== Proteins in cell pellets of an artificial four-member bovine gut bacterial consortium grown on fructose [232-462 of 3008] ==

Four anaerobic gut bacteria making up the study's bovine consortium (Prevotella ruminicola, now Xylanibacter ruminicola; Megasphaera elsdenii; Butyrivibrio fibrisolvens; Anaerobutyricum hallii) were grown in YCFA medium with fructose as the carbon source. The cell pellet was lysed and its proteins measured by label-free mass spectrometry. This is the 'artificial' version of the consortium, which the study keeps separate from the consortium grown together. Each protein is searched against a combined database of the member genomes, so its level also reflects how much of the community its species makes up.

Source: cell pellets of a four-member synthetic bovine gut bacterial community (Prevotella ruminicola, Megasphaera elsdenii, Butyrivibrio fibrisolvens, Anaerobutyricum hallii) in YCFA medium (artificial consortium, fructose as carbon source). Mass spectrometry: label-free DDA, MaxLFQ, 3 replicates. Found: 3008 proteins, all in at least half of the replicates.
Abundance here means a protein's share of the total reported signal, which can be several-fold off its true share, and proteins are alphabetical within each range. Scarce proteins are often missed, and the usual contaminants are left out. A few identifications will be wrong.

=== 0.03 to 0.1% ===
Gene or accession,Protein,Organism
AVO73710.1,nitroreductase family protein,Megasphaera elsdenii
AVO73717.1,IMP dehydrogenase,Megasphaera elsdenii
AVO73735.1,flavodoxin,Megasphaera elsdenii
AVO73765.1,[acyl-carrier-protein] S-malonyltransferase,Megasphaera elsdenii
AVO73822.1,transcription elongation factor GreA,Megasphaera elsdenii
AVO73842.1,electron transport complex subunit RsxC,Megasphaera elsdenii
AVO73867.1,basic amino acid ABC transporter substrate-binding protein,Megasphaera elsdenii
AVO73877.1,YggS family pyridoxal phosphate-dependent enzyme,Megasphaera elsdenii
AVO73883.1,UDP-glucose 4-epimerase GalE,Megasphaera elsdenii
AVO73943.1,pyruvate:ferredoxin (flavodoxin) oxidoreductase,Megasphaera elsdenii
AVO73959.1,shikimate kinase,Megasphaera elsdenii
AVO73961.1,chorismate synthase,Megasphaera elsdenii
AVO74004.1,thiamine phosphate synthase,Megasphaera elsdenii
AVO74046.1,GGGtGRT protein,Megasphaera elsdenii
AVO74058.1,hexokinase,Megasphaera elsdenii
AVO74069.1,pyridoxamine kinase,Megasphaera elsdenii
AVO74077.1,50S ribosomal protein L11,Megasphaera elsdenii
AVO74078.1,transcription termination/antitermination protein NusG,Megasphaera elsdenii
AVO74131.1,ferritin,Megasphaera elsdenii
AVO74160.1,hypothetical protein C6362_03970,Megasphaera elsdenii
AVO74171.1,protein jag,Megasphaera elsdenii
AVO74211.1,hydroxyacid dehydrogenase,Megasphaera elsdenii
AVO74222.1,molecular chaperone Hsp90,Megasphaera elsdenii
AVO74232.1,30S ribosomal protein S6,Megasphaera elsdenii
AVO74248.1,branched-chain amino acid aminotransferase,Megasphaera elsdenii
AVO74251.1,hypothetical protein C6362_04445,Megasphaera elsdenii
AVO74290.1,hydroxylamine reductase,Megasphaera elsdenii
AVO74291.1,peptidylprolyl isomerase,Megasphaera elsdenii
AVO74297.1,DUF1667 domain-containing protein,Megasphaera elsdenii
AVO74298.1,cysteine synthase A,Megasphaera elsdenii
AVO74306.1,ferredoxin family protein,Megasphaera elsdenii
AVO74322.1,phosphate acetyltransferase,Megasphaera elsdenii
AVO74340.1,thioredoxin,Megasphaera elsdenii
AVO74379.1,bifunctional hydroxymethylpyrimidine kinase/phosphomethylpyrimidine kinase,Megasphaera elsdenii
AVO74384.1,50S ribosomal protein L9,Megasphaera elsdenii
AVO74421.1,30S ribosomal protein S10,Megasphaera elsdenii
AVO74430.1,50S ribosomal protein L29,Megasphaera elsdenii
AVO74431.1,30S ribosomal protein S17,Megasphaera elsdenii
AVO74432.1,50S ribosomal protein L14,Megasphaera elsdenii
AVO74434.1,50S ribosomal protein L5,Megasphaera elsdenii
AVO74438.1,50S ribosomal protein L18,Megasphaera elsdenii
AVO74441.1,50S ribosomal protein L15,Megasphaera elsdenii
AVO74448.1,30S ribosomal protein S13,Megasphaera elsdenii
AVO74484.1,orotidine-5'-phosphate decarboxylase,Megasphaera elsdenii
AVO74485.1,orotate phosphoribosyltransferase,Megasphaera elsdenii
AVO74489.1,dihydroorotase,Megasphaera elsdenii
AVO74554.1,TolC family protein,Megasphaera elsdenii
AVO74558.1,DNA-binding protein,Megasphaera elsdenii
AVO74587.1,,Megasphaera elsdenii
AVO74674.1,16S rRNA processing protein RimM,Megasphaera elsdenii
AVO74837.1,S-layer homology domain-containing protein,Megasphaera elsdenii
AVO74917.1,30S ribosomal protein S9,Megasphaera elsdenii
AVO74941.1,glycerophosphodiester phosphodiesterase,Megasphaera elsdenii
AVO74953.1,DUF3298 domain-containing protein,Megasphaera elsdenii
AVO74955.1,hypothetical protein C6362_08460,Megasphaera elsdenii
AVO74959.1,Fe-S cluster assembly ATPase SufC,Megasphaera elsdenii
AVO74963.1,SUF system NifU family Fe-S cluster assembly protein,Megasphaera elsdenii
AVO75038.1,hypothetical protein C6362_08905,Megasphaera elsdenii
AVO75193.1,F0F1 ATP synthase subunit alpha,Megasphaera elsdenii
AVO75195.1,F0F1 ATP synthase subunit beta,Megasphaera elsdenii
AVO75199.1,hypothetical protein C6362_09745,Megasphaera elsdenii
AVO75202.1,manganese-dependent inorganic pyrophosphatase,Megasphaera elsdenii
AVO75211.1,"dTDP-4-dehydrorhamnose 3,5-epimerase",Megasphaera elsdenii
AVO75265.1,FAA hydrolase family protein,Megasphaera elsdenii
AVO75282.1,30S ribosomal protein S2,Megasphaera elsdenii
AVO75324.1,peptide deformylase,Megasphaera elsdenii
AVO75437.1,IMP cyclohydrolase,Megasphaera elsdenii
AVO75438.1,phosphoribosylglycinamide formyltransferase,Megasphaera elsdenii
SHH01852.1,thioredoxin,Butyrivibrio fibrisolvens
SHH03206.1,6-phosphogluconolactonase,Butyrivibrio fibrisolvens
SHH03631.1,glutamate synthase (NADPH/NADH) small chain,Butyrivibrio fibrisolvens
SHH03981.1,glucose-1-phosphate adenylyltransferase,Butyrivibrio fibrisolvens
SHH42247.1,D-3-phosphoglycerate dehydrogenase,Butyrivibrio fibrisolvens
SHH42804.1,hypothetical protein SAMN02745229_00422,Butyrivibrio fibrisolvens
SHH46515.1,lactaldehyde reductase,Butyrivibrio fibrisolvens
SHH47466.1,phosphate acetyltransferase,Butyrivibrio fibrisolvens
SHH47508.1,acetate kinase,Butyrivibrio fibrisolvens
SHH54030.1,cell division protein FtsZ,Butyrivibrio fibrisolvens
SHH58004.1,L-serine dehydratase,Butyrivibrio fibrisolvens
SHH66505.1,Ribose 5-phosphate isomerase RpiB,Butyrivibrio fibrisolvens
SHH66539.1,gluconate 5-dehydrogenase,Butyrivibrio fibrisolvens
SHH66770.1,multiple sugar transport system substrate-binding protein,Butyrivibrio fibrisolvens
SHH66942.1,"saccharopine dehydrogenase (NAD+, L-lysine forming)",Butyrivibrio fibrisolvens
SHH68784.1,pantoate--beta-alanine ligase,Butyrivibrio fibrisolvens
SHH69128.1,putative multiple sugar transport system ATP-binding protein,Butyrivibrio fibrisolvens
SHH69564.1,multiple sugar transport system substrate-binding protein,Butyrivibrio fibrisolvens
SHH70477.1,Sugar (pentulose or hexulose) kinase,Butyrivibrio fibrisolvens
SHH83862.1,ATPase components of ABC transporters with duplicated ATPase domains,Butyrivibrio fibrisolvens
SHH85117.1,putative aldouronate transport system substrate-binding protein,Butyrivibrio fibrisolvens
SHH85794.1,beta-glucosidase,Butyrivibrio fibrisolvens
SHH87656.1,PmbA protein,Butyrivibrio fibrisolvens
SHH87810.1,tyrosyl-tRNA synthetase,Butyrivibrio fibrisolvens
SHH87993.1,cell division protease FtsH,Butyrivibrio fibrisolvens
SHH88385.1,ABC-2 type transport system ATP-binding protein,Butyrivibrio fibrisolvens
SHH89006.1,cell division inhibitor SepF,Butyrivibrio fibrisolvens
SHH89561.1,Cytidylate kinase,Butyrivibrio fibrisolvens
SHH93979.1,Protein of unknown function,Butyrivibrio fibrisolvens
SHH94261.1,TIGR00255 family protein,Butyrivibrio fibrisolvens
SHH94308.1,RNA polymerase Rpb6,Butyrivibrio fibrisolvens
SHI04001.1,UDP-glucuronate decarboxylase,Butyrivibrio fibrisolvens
SHI04344.1,glucose-1-phosphate adenylyltransferase,Butyrivibrio fibrisolvens
SHI04368.1,UDP-N-acetylmuramate--alanine ligase,Butyrivibrio fibrisolvens
SHI10862.1,Inosine-uridine nucleoside N-ribohydrolase,Butyrivibrio fibrisolvens
SHI11530.1,translation initiation factor IF-3,Butyrivibrio fibrisolvens
SHI12585.1,O-acetylhomoserine (thiol)-lyase,Butyrivibrio fibrisolvens
SHI13865.1,LL-diaminopimelate aminotransferase apoenzyme,Butyrivibrio fibrisolvens
SHI15226.1,septum site-determining protein MinD,Butyrivibrio fibrisolvens
SHI17362.1,flagellin,Butyrivibrio fibrisolvens
SHI17678.1,sucrose phosphorylase,Butyrivibrio fibrisolvens
SHI18329.1,protein of unknown function,Butyrivibrio fibrisolvens
SHI18379.1,simple sugar transport system substrate-binding protein,Butyrivibrio fibrisolvens
SHI18521.1,FKBP-type peptidyl-prolyl cis-trans isomerase 2,Butyrivibrio fibrisolvens
SHI18534.1,"Uncharacterized protein, pyridoxamine 5'-phosphate oxidase (PNPOx-like) family",Butyrivibrio fibrisolvens
SHI18563.1,multiple sugar transport system substrate-binding protein,Butyrivibrio fibrisolvens
SHI18580.1,multiple sugar transport system ATP-binding protein,Butyrivibrio fibrisolvens
SHI20366.1,GDP-L-fucose synthase,Butyrivibrio fibrisolvens
SHI20371.1,"GDPmannose 4,6-dehydratase",Butyrivibrio fibrisolvens
SHI20392.1,dTDP-4-dehydrorhamnose reductase,Butyrivibrio fibrisolvens
SHI20474.1,rod shape-determining protein MreB,Butyrivibrio fibrisolvens
SHI20832.1,aldose 1-epimerase,Butyrivibrio fibrisolvens
SHI21763.1,enolase,Butyrivibrio fibrisolvens
SHI21804.1,Acetyltransferase (GNAT) family protein,Butyrivibrio fibrisolvens
SHI22822.1,ketol-acid reductoisomerase,Butyrivibrio fibrisolvens
SHI22864.1,branched-chain amino acid aminotransferase,Butyrivibrio fibrisolvens
SHI23093.1,hypothetical protein SAMN02745229_02239,Butyrivibrio fibrisolvens
SHI24110.1,glycyl-tRNA synthetase,Butyrivibrio fibrisolvens
SHI24166.1,"DNA-binding regulatory protein, YebC/PmpR family",Butyrivibrio fibrisolvens
SHI24346.1,malate dehydrogenase (oxaloacetate-decarboxylating),Butyrivibrio fibrisolvens
SHI24493.1,Aspartyl aminopeptidase,Butyrivibrio fibrisolvens
SHI25612.1,2-dehydro-3-deoxygluconokinase,Butyrivibrio fibrisolvens
SHI26074.1,adenosylhomocysteine nucleosidase,Butyrivibrio fibrisolvens
SHI26080.1,S-ribosylhomocysteine lyase /quorum-sensing autoinducer 2 (AI-2) synthesis protein LuxS,Butyrivibrio fibrisolvens
SHI26124.1,"DNA-binding response regulator, OmpR family, contains REC and winged-helix (wHTH) domain",Butyrivibrio fibrisolvens
SHI26144.1,hypothetical protein SAMN02745229_02531,Butyrivibrio fibrisolvens
SHI26885.1,peptide chain release factor 2,Butyrivibrio fibrisolvens
SHI26957.1,DNA-directed RNA polymerase subunit beta',Butyrivibrio fibrisolvens
SHI27000.1,large subunit ribosomal protein L3,Butyrivibrio fibrisolvens
SHI27042.1,large subunit ribosomal protein L29,Butyrivibrio fibrisolvens
SHI27058.1,large subunit ribosomal protein L24,Butyrivibrio fibrisolvens
SHI27119.1,Adenylate kinase,Butyrivibrio fibrisolvens
SHI27161.1,large subunit ribosomal protein L17,Butyrivibrio fibrisolvens
SHI27194.1,large subunit ribosomal protein L13,Butyrivibrio fibrisolvens
SHI27642.1,diaminopimelate dehydrogenase,Butyrivibrio fibrisolvens
SHI28345.1,glucose-1-phosphate thymidylyltransferase,Butyrivibrio fibrisolvens
SHI28613.1,xylulokinase,Butyrivibrio fibrisolvens
SHI28945.1,"lysyl-tRNA synthetase, class 2",Butyrivibrio fibrisolvens
SHI29420.1,hypoxanthine phosphoribosyltransferase,Butyrivibrio fibrisolvens
SHI29492.1,raffinose/stachyose/melibiose transport system substrate-binding protein,Butyrivibrio fibrisolvens
SHI29943.1,asparaginyl-tRNA synthetase,Butyrivibrio fibrisolvens
SHI29994.1,GMP synthase (glutamine-hydrolysing),Butyrivibrio fibrisolvens
SHI35976.1,carbamate kinase,Butyrivibrio fibrisolvens
SHI40166.1,threonyl-tRNA synthetase,Butyrivibrio fibrisolvens
SHI40209.1,SEC-C motif-containing protein,Butyrivibrio fibrisolvens
SHI43912.1,dihydroorotate dehydrogenase (NAD+) catalytic subunit,Butyrivibrio fibrisolvens
SHI46329.1,orotidine-5'-phosphate decarboxylase,Butyrivibrio fibrisolvens
SHI46619.1,phosphoribosylamine--glycine ligase,Butyrivibrio fibrisolvens
SHI47148.1,putative hydrolase of the HAD superfamily,Butyrivibrio fibrisolvens
SHI49404.1,enoyl-[acyl-carrier protein] reductase II,Butyrivibrio fibrisolvens
SHI51999.1,glucokinase,Butyrivibrio fibrisolvens
SHI52269.1,peptidyl-prolyl cis-trans isomerase B (cyclophilin B),Butyrivibrio fibrisolvens
SHI53803.1,UDP-N-acetylglucosamine/UDP-N-acetylgalactosaminediphosphorylase,Butyrivibrio fibrisolvens
SHI56469.1,spoIIIJ-associated protein,Butyrivibrio fibrisolvens
SHI56765.1,seryl-tRNA synthetase,Butyrivibrio fibrisolvens
SHI58573.1,4-hydroxy-3-methylbut-2-en-1-yl diphosphate synthase,Butyrivibrio fibrisolvens
SHI59465.1,"Uncharacterized conserved protein YloU, alkaline shock protein (Asp23) family",Butyrivibrio fibrisolvens
SHI70019.1,ABC transporter,Butyrivibrio fibrisolvens
SHI72592.1,thioredoxin reductase (NADPH),Butyrivibrio fibrisolvens
SHI72801.1,aspartyl aminopeptidase,Butyrivibrio fibrisolvens
SHI76280.1,beta-glucosidase,Butyrivibrio fibrisolvens
SHI77902.1,F-type H+-transporting ATPase subunit beta,Butyrivibrio fibrisolvens
SHI80164.1,ABC-2 type transport system ATP-binding protein,Butyrivibrio fibrisolvens
SHI82196.1,ribose transport system substrate-binding protein,Butyrivibrio fibrisolvens
SHI84711.1,electron transport complex protein RnfC,Butyrivibrio fibrisolvens
SHI90297.1,23S rRNA (adenine2503-C2)-methyltransferase,Butyrivibrio fibrisolvens
SHI98010.1,phosphoglucosamine mutase,Butyrivibrio fibrisolvens
SHJ03122.1,purine-nucleoside phosphorylase,Butyrivibrio fibrisolvens
SHJ03756.1,"dTDP-4-dehydrorhamnose 3,5-epimerase",Butyrivibrio fibrisolvens
SHJ07141.1,TIGR00266 family protein,Butyrivibrio fibrisolvens
WP_013063016.1,50S ribosomal protein L4,Prevotella ruminicola
WP_013063037.1,FKBP-type peptidyl-prolyl cis-trans isomerase,
WP_013063203.1,elongation factor G,
WP_013063397.1,carbohydrate kinase,Prevotella ruminicola
WP_013063597.1,50S ribosomal protein L21,
WP_013063602.1,phosphate acetyltransferase,Prevotella ruminicola
WP_013063888.1,tetratricopeptide repeat protein,Prevotella ruminicola
WP_013063989.1,aminopeptidase,
WP_013064028.1,electron transfer flavoprotein subunit beta/FixA family protein,
WP_013064049.1,phosphoribosylaminoimidazolecarboxamide formyltransferase,
WP_013064077.1,50S ribosomal protein L10,
WP_013064196.1,ribosome recycling factor,
WP_013064299.1,galactokinase,
WP_013064326.1,succinate dehydrogenase/fumarate reductase iron-sulfur subunit,Prevotella ruminicola
WP_013064329.1,50S ribosomal protein L9,
WP_013064397.1,IMP dehydrogenase,
WP_013064453.1,elongation factor P,
WP_013064454.1,OmpA family protein,Prevotella ruminicola
WP_013064485.1,TonB-dependent receptor,Prevotella ruminicola
WP_013064508.1,NADP-specific glutamate dehydrogenase,Prevotella ruminicola
WP_013064524.1,3-oxoacyl-[acyl-carrier-protein] reductase,Prevotella ruminicola
WP_013064630.1,diphosphate--fructose-6-phosphate 1-phosphotransferase,Prevotella ruminicola
WP_013064754.1,DUF4980 domain-containing protein,Prevotella ruminicola
WP_013064777.1,molecular chaperone DnaK,Prevotella ruminicola
WP_013064811.1,methylmalonyl-CoA epimerase,
WP_013064878.1,TerD family protein,Prevotella ruminicola
WP_013064994.1,DNA polymerase III subunit beta,
WP_013065030.1,biopolymer transporter ExbD,
WP_013065032.1,50S ribosomal protein L14,
WP_013065068.1,RagB/SusD family nutrient uptake outer membrane protein,Prevotella ruminicola
WP_013065107.1,serine hydroxymethyltransferase,
WP_013065111.1,hypothetical protein,Prevotella ruminicola
WP_013065299.1,OmpH family outer membrane protein,
WP_013065376.1,alpha/beta hydrolase,
WP_013065435.1,MotA/TolQ/ExbB proton channel family protein,Prevotella ruminicola
WP_013065456.1,3-phosphoglycerate dehydrogenase,
WP_013065488.1,acyl carrier protein,
WP_013065641.1,nucleotidyltransferase,
WP_013065643.1,YebC/PmpR family DNA-binding transcriptional regulator,
WP_013065726.1,50S ribosomal protein L25/general stress protein Ctc,Prevotella ruminicola
WP_013065728.1,50S ribosomal protein L1,
WP_014015631.1,iron-containing alcohol dehydrogenase family protein,Megasphaera elsdenii
WP_014015659.1,NADH:flavin oxidoreductase,Megasphaera elsdenii
WP_014015875.1,outer membrane protein assembly factor,Megasphaera elsdenii
WP_028907129.1,2-oxoglutarate oxidoreductase,
WP_033150869.1,glutamine-hydrolyzing carbamoyl-phosphate synthase small subunit,
WP_033151233.1,ketol-acid reductoisomerase,
WP_041385963.1,DUF349 domain-containing protein,Prevotella ruminicola
WP_074683752.1,hypothetical protein,
WP_080517169.1,Do family serine endopeptidase,Prevotella ruminicola
WP_080517182.1,DUF3868 domain-containing protein,Prevotella ruminicola
WP_096239574.1,bifunctional 4-hydroxy-3-methylbut-2-enyl diphosphate reductase/30S ribosomal protein S1,Anaerobutyricum hallii
WP_096241217.1,cysteine desulfurase NifS,Anaerobutyricum hallii